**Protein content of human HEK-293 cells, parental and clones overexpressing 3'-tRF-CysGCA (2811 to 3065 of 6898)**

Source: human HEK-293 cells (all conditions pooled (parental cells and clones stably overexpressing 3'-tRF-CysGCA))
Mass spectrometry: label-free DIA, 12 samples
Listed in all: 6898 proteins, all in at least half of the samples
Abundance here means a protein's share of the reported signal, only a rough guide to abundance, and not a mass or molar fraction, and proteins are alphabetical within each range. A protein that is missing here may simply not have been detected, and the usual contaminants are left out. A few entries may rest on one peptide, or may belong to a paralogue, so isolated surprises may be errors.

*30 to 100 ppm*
AAGAB – Alpha- and gamma-adaptin-binding protein p34
ABCF3 – ATP-binding cassette sub-family F member 3
ABHD10 – Palmitoyl-protein thioesterase ABHD10, mitochondrial
ACOT1/ACOT2 – Acyl-coenzyme A thioesterase 1
ADAM10 – Disintegrin and metalloproteinase domain-containing protein 10
ADD3 – Gamma-adducin
AK1 – Adenylate kinase isoenzyme 1
AKAP13 – A-kinase anchor protein 13
AKR1D1 – Aldo-keto reductase family 1 member D1
AKT2/AKT3/AKT1 – RAC-beta serine/threonine-protein kinase
ALG8 – Dolichyl pyrophosphate Glc1Man9GlcNAc2 alpha-1,3-glucosyltransferase
ANKLE2 – Ankyrin repeat and LEM domain-containing protein 2
ANO6 – Anoctamin-6
ARL6IP4 – ADP-ribosylation factor-like protein 6-interacting protein 4
ARL8A – ADP-ribosylation factor-like protein 8A
ARPC5L – Actin-related protein 2/3 complex subunit 5-like protein
ARPP19 – cAMP-regulated phosphoprotein 19
ARSA – Arylsulfatase A
ASCC3 – Activating signal cointegrator 1 complex subunit 3
ATL3 – Atlastin-3
ATP13A1 – Endoplasmic reticulum transmembrane helix translocase
ATP5F1EP2/ATP5F1E – ATP synthase subunit epsilon-like protein, mitochondrial
ATXN2 – Ataxin-2
AUP1 – Lipid droplet-regulating VLDL assembly factor AUP1
BCL2L13 – Bcl-2-like protein 13
BOLA2 – BolA-like protein 2
BPNT2 – Golgi-resident adenosine 3',5'-bisphosphate 3'-phosphatase
BRD3 – Bromodomain-containing protein 3
BUB1B – Mitotic checkpoint serine/threonine-protein kinase BUB1 beta
CARS2 – Probable cysteine--tRNA ligase, mitochondrial
CDC27 – Cell division cycle protein 27 homolog
CDC40 – Pre-mRNA-processing factor 17
CDH2 – Cadherin-2
CDIPT – CDP-diacylglycerol--inositol 3-phosphatidyltransferase
CEP170 – Centrosomal protein of 170 kDa
CETN3 – Centrin-3
CHAC2 – Glutathione-specific gamma-glutamylcyclotransferase 2
CHMP2B – Charged multivesicular body protein 2b
CIAO1 – Probable cytosolic iron-sulfur protein assembly protein CIAO1
CNOT9 – CCR4-NOT transcription complex subunit 9
COG5 – Conserved oligomeric Golgi complex subunit 5
COTL1 – Coactosin-like protein
COX20 – Cytochrome c oxidase assembly protein COX20, mitochondrial
CSTB – Cystatin-B
CXXC1 – CXXC-type zinc finger protein 1
DAGLB – Diacylglycerol lipase-beta
DCK – Deoxycytidine kinase
DCTN3 – Dynactin subunit 3
DHRS7B – Dehydrogenase/reductase SDR family member 7B
DIDO1 – Death-inducer obliterator 1
DKC1 – H/ACA ribonucleoprotein complex subunit DKC1
DMD – Dystrophin
DNM1 – Dynamin-1
DPAGT1 – UDP-N-acetylglucosamine--dolichyl-phosphate N-acetylglucosaminephosphotransferase
DPF2 – Zinc finger protein ubi-d4
DPYSL5 – Dihydropyrimidinase-related protein 5
DYNLL2 – Dynein light chain 2, cytoplasmic
EED – Polycomb protein EED
EHD3/EHD4 – EH domain-containing protein 3
ELP1 – Elongator complex protein 1
EMC6 – ER membrane protein complex subunit 6
EPHB3/EPHB2/EPHA3/… – Ephrin type-B receptor 3
ERCC6L – DNA excision repair protein ERCC-6-like
ERLEC1 – Endoplasmic reticulum lectin 1
EXOC5 – Exocyst complex component 5
EXOSC5 – Exosome complex component RRP46
EXOSC8 – Exosome complex component RRP43
EYA4 – Protein phosphatase EYA4
FBXO7 – F-box only protein 7
FHL3 – Four and a half LIM domains protein 3
FNBP1L – Formin-binding protein 1-like
FNTA – Protein farnesyltransferase/geranylgeranyltransferase type-1 subunit alpha
G6PC3 – Glucose-6-phosphatase 3
GAK – Cyclin-G-associated kinase
GID8 – Glucose-induced degradation protein 8 homolog
GIGYF2 – GRB10-interacting GYF protein 2
GINS1 – DNA replication complex GINS protein PSF1
GK2/GK/GK3 – Glycerol kinase 2
GLG1 – Golgi apparatus protein 1
GLRX5 – Glutaredoxin-related protein 5, mitochondrial
GMPPA – Mannose-1-phosphate guanylyltransferase regulatory subunit alpha
GNB1/GNB2 – Guanine nucleotide-binding protein G(I)/G(S)/G(T) subunit beta-1
GORASP2 – Golgi reassembly-stacking protein 2
GPKOW – G-patch domain and KOW motifs-containing protein
GRB2 – Growth factor receptor-bound protein 2
GTF2B – Transcription initiation factor IIB
HACD2 – Very-long-chain (3R)-3-hydroxyacyl-CoA dehydratase 2
HAUS8 – HAUS augmin-like complex subunit 8
HCFC2/HCFC1 – Host cell factor 2
HMOX1 – Heme oxygenase 1
HOOK1 – Protein Hook homolog 1
HPF1 – Histone PARylation factor 1
HSD17B11 – Estradiol 17-beta-dehydrogenase 11
HSPA14 – Heat shock 70 kDa protein 14
INTS3 – Integrator complex subunit 3
IST1 – IST1 homolog
KIF2C/KIF2A – Kinesin-like protein KIF2C
KIF3A – Kinesin-like protein KIF3A
KLK11 – Kallikrein-11
LARP4 – La-related protein 4
LEMD3 – Inner nuclear membrane protein Man1
LIG4 – DNA ligase 4
LLPH – Protein LLP homolog
LPCAT3 – Lysophospholipid acyltransferase 5
LRBA – Lipopolysaccharide-responsive and beige-like anchor protein
LRRC41 – Leucine-rich repeat-containing protein 41
LRWD1 – Leucine-rich repeat and WD repeat-containing protein 1
LXN – Latexin
MACROH2A2 – Core histone macro-H2A.2
MAP1LC3B/MAP1LC3B2/MAP1LC3A – Microtubule-associated protein 1 light chain 3 beta
MAPK14 – Mitogen-activated protein kinase 14
MAPKAPK5 – MAP kinase-activated protein kinase 5
MARCHF5 – E3 ubiquitin-protein ligase MARCHF5
MAZ/VEZF1/PATZ1 – Myc-associated zinc finger protein
MCAT – Malonyl-CoA-acyl carrier protein transacylase, mitochondrial
MEPCE – 7SK snRNA methylphosphate capping enzyme
METTL14 – N(6)-adenosine-methyltransferase non-catalytic subunit METTL14
MFAP1 – Microfibrillar-associated protein 1
MGA – MAX gene-associated protein
MIPEP – Mitochondrial intermediate peptidase
MOV10 – Helicase MOV-10
MPP1 – 55 kDa erythrocyte membrane protein
MPZL1 – Myelin protein zero-like protein 1
MRPL3 – Large ribosomal subunit protein uL3m
MRPL40 – Large ribosomal subunit protein mL40
MRPL44 – Large ribosomal subunit protein mL44
MRPS14 – Small ribosomal subunit protein uS14m
MT-ND1 – NADH-ubiquinone oxidoreductase chain 1
MT-ND4 – NADH-ubiquinone oxidoreductase chain 4
MTAP – S-methyl-5'-thioadenosine phosphorylase
NAGLU – Alpha-N-acetylglucosaminidase
NBN – Nibrin
NCAPD3 – Condensin-2 complex subunit D3
NDUFA6 – NADH dehydrogenase [ubiquinone] 1 alpha subcomplex subunit 6
NEFL – Neurofilament light polypeptide
NEFM – Neurofilament medium polypeptide
NELFA – Negative elongation factor A
NIN/RRBP1 – Ninein
NIT1 – Deaminated glutathione amidase
NOL11 – Nucleolar protein 11
NOP53 – Ribosome biogenesis protein NOP53
NRBP1 – Nuclear receptor-binding protein
NT5C3A – Cytosolic 5'-nucleotidase 3A
NTMT1 – N-terminal Xaa-Pro-Lys N-methyltransferase 1
NUBP1 – Cytosolic Fe-S cluster assembly factor NUBP1
NUDT3 – Diphosphoinositol polyphosphate phosphohydrolase 1
NUP43 – Nucleoporin Nup43
NUP58 – Nucleoporin p58/p45
NUP62 – Nuclear pore glycoprotein p62
OGFR – Opioid growth factor receptor
PAIP2 – Polyadenylate-binding protein-interacting protein 2
PAPSS1 – Bifunctional 3'-phosphoadenosine 5'-phosphosulfate synthase 1
PAWR – PRKC apoptosis WT1 regulator protein
PCCB – Propionyl-CoA carboxylase beta chain, mitochondrial
PCM1 – Pericentriolar material 1 protein
PDK3 – [Pyruvate dehydrogenase (acetyl-transferring)] kinase isozyme 3, mitochondrial
PDLIM5 – PDZ and LIM domain protein 5
PEG10 – Retrotransposon-derived protein PEG10
PELO – Protein pelota homolog
PES1 – Pescadillo homolog
PFDN2 – Prefoldin subunit 2
PFDN4 – Prefoldin subunit 4
PGGT1B – Geranylgeranyl transferase type-1 subunit beta
PGM2L1 – Glucose 1,6-bisphosphate synthase
PHF5A – PHD finger-like domain-containing protein 5A
PKP2 – Plakophilin-2
PLA2G4A – Cytosolic phospholipase A2
PLAA – Phospholipase A-2-activating protein
PLOD3 – Multifunctional procollagen lysine hydroxylase and glycosyltransferase LH3
PLXNB2 – Plexin-B2
PNO1 – RNA-binding protein PNO1
POLA2 – DNA polymerase alpha subunit B
POLR2H – DNA-directed RNA polymerases I, II, and III subunit RPABC3
POLRMT – DNA-directed RNA polymerase, mitochondrial
POM121/POM121C/POMZP3 – Nuclear envelope pore membrane protein POM 121
PPM1A – Protein phosphatase 1A
PPM1F – Protein phosphatase 1F
PPP2R5A – Serine/threonine-protein phosphatase 2A 56 kDa regulatory subunit alpha isoform
PQBP1 – Polyglutamine-binding protein 1
PRKAA2 – 5'-AMP-activated protein kinase catalytic subunit alpha-2
PRKCA – Protein kinase C alpha type
PRMT3 – Protein arginine N-methyltransferase 3
PSMD10 – 26S proteasome non-ATPase regulatory subunit 10
PTCD1 – Pentatricopeptide repeat-containing protein 1, mitochondrial
RAB34 – Ras-related protein Rab-34
RAB3GAP1 – Rab3 GTPase-activating protein catalytic subunit
RAI14 – Ankycorbin
RALGAPA1 – Ral GTPase-activating protein subunit alpha-1
RAP2B/RAP2C/RAP2A – Ras-related protein Rap-2b
RBM26 – RNA-binding protein 26
REXO2 – Oligoribonuclease, mitochondrial
RILPL1 – RILP-like protein 1
RNF2 – E3 ubiquitin-protein ligase RING2
RPP40 – Ribonuclease P protein subunit p40
RPRD1A – Regulation of nuclear pre-mRNA domain-containing protein 1A
SCAF4 – SR-related and CTD-associated factor 4
SCIN – Scinderin
SCML2 – Sex comb on midleg-like protein 2
SERPINB1 – Leukocyte elastase inhibitor
SETD1A – Histone-lysine N-methyltransferase SETD1A
SF3B5 – Splicing factor 3B subunit 5
SGPL1 – Sphingosine-1-phosphate lyase 1
SGPP1 – Sphingosine-1-phosphate phosphatase 1
SHPK – Sedoheptulokinase
SIRT6 – NAD-dependent protein deacylase sirtuin-6
SLC7A5 – Large neutral amino acids transporter small subunit 1
SLTM – SAFB-like transcription modulator
SMARCA1 – SWI/SNF-related matrix-associated actin-dependent regulator of chromatin subfamily A member 1
SMARCAD1 – SWI/SNF-related matrix-associated actin-dependent regulator of chromatin subfamily A containing DEAD/H box 1
SNAP23 – Synaptosomal-associated protein 23
SNAPIN – SNARE-associated protein Snapin
SNF8 – Vacuolar-sorting protein SNF8
SNTB1 – Beta-1-syntrophin
SNX18 – Sorting nexin-18
SNX4 – Sorting nexin-4
SORT1 – Sortilin
SPEN – Msx2-interacting protein
SPTB – Spectrin beta chain, erythrocytic
SQSTM1 – Sequestosome-1
SRGAP2C/SRGAP2/SRGAP2B – SLIT-ROBO Rho GTPase-activating protein 2C
SRPRA – Signal recognition particle receptor subunit alpha
STAT5B – Signal transducer and activator of transcription 5B
STRN – Striatin
SUMO2 – Small ubiquitin-related modifier 2
SUPV3L1 – ATP-dependent RNA helicase SUPV3L1, mitochondrial
SYNGR1 – Synaptogyrin-1
TATDN1 – Deoxyribonuclease TATDN1
TBC1D23 – TBC1 domain family member 23
TBL2 – Transducin beta-like protein 2
TCAF1 – TRPM8 channel-associated factor 1
TFCP2 – Alpha-globin transcription factor CP2
THOC5 – THO complex subunit 5
TIGAR – Fructose-2,6-bisphosphatase TIGAR
TIMM8A – Mitochondrial import inner membrane translocase subunit Tim8 A
TMCO1 – Calcium load-activated calcium channel
TMED1 – Transmembrane emp24 domain-containing protein 1
TMEM160 – Transmembrane protein 160
TMEM192 – Transmembrane protein 192
TOMM7 – Mitochondrial import receptor subunit TOM7 homolog
TPP1 – Tripeptidyl-peptidase 1
TRABD – TraB domain-containing protein
TRMT5 – tRNA (guanine(37)-N(1))-methyltransferase
TUT1 – Speckle targeted PIP5K1A-regulated poly(A) polymerase
TUT4 – Terminal uridylyltransferase 4
TXLNG – Gamma-taxilin
UBE2G2 – Ubiquitin-conjugating enzyme E2 G2
UBE3C – Ubiquitin-protein ligase E3C
UBQLN2 – Ubiquilin-2
VPS26C – Vacuolar protein sorting-associated protein 26C
VPS53 – Vacuolar protein sorting-associated protein 53 homolog
WRNIP1 – ATPase WRNIP1
YIPF3 – Protein YIPF3
ZC3HC1 – Zinc finger C3HC-type protein 1
ZNF706 – Zinc finger protein 706
ZZEF1 – Zinc finger ZZ-type and EF-hand domain-containing protein 1